Title: Plasmodium falciparum GAP50, Glideosome-associated protein 50 [Q8I2X3]

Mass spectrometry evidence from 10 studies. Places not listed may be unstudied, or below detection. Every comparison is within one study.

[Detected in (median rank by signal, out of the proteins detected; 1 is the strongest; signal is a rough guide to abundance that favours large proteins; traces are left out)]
ookinetes: #50 of 1400 (1 study)
gametocytes: #94 of 3300 (2 studies, 36 to 150)
cultured cells: #98 of 3500 (3 studies, 77 to 240)
stage V gametocytes: #110 of 2300 (1 study)
asexual blood stage (Plasmodium falciparum with Homo sapiens): #700 of 5900 (1 study)

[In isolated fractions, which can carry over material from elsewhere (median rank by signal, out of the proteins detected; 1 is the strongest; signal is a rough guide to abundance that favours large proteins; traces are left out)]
gametocytes, 25-35% sucrose fraction: #36 of 1600 (1 study)
gametocytes, 35-45% sucrose fraction: #97 of 1700 (1 study)
gametocytes, 45-60% sucrose fraction: #120 of 1700 (1 study)

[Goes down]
Plasmodium falciparum gametocytes in cultured human red blood cells | GD1 knockout vs wild type, day 5 | 1.7-fold (n=5)

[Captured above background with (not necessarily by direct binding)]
streptavidin pull-downs from Plasmodium falciparum PfPhIL1-BirA-GFP blood-stage parasites vs streptavidin pull-downs from Plasmodium falciparum 3D7 blood-stage parasites | PhIL1-BirA-GFP with biotin vs wild-type 3D7 with biotin | 2.7-fold (n=2)
streptavidin pull-downs from Plasmodium falciparum PfPhIL1-BirA-GFP blood-stage parasites, biotinylated peptide eluate vs streptavidin pull-downs from Plasmodium falciparum 3D7 blood-stage parasites, biotinylated peptide eluate | PhIL1-BirA-GFP with biotin vs wild-type 3D7 with biotin | 2.3-fold (n=2)
probe pull-downs from saponin-freed Plasmodium falciparum 3D7 blood-stage parasites | probe 1590 pull-down vs DMSO control | 8.2-fold (n=3)
probe pull-downs from saponin-freed Plasmodium falciparum 3D7 blood-stage parasites | probe 1591 pull-down vs DMSO control | 5.4-fold (n=3)